Title: NADH dehydrogenase [ubiquinone] 1 alpha subcomplex subunit 5 (NDUFA5) in Felis catus

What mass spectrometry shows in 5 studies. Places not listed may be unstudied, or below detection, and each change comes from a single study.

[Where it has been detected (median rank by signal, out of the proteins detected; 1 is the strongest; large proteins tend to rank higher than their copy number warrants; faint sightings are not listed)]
- heart	#160 of 530 (1 study)
- brain	#330 of 1300 (1 study)
- skeletal muscle	#510 of 2100 (1 study)
- oocytes	#860 of 3200 (1 study)
- renal medulla	#980 of 2400 (1 study)
- renal cortex	#1100 of 2600 (1 study)